Chlorocebus sabaeus CMPK1 (UMP-CMP kinase)

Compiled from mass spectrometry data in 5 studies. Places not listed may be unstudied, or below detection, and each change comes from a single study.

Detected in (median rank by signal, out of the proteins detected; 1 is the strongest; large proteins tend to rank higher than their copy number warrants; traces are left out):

* COS-7 cells — #440 of 7900 (1 study)
* Vero E6 cells (Chlorocebus sabaeus with Severe acute respiratory syndrome coronavirus 2) — #1600 of 4300 (4 studies, 780 to 2500)
* Vero E6 cells — #2500 of 5100 (2 studies, 2300 to 2700)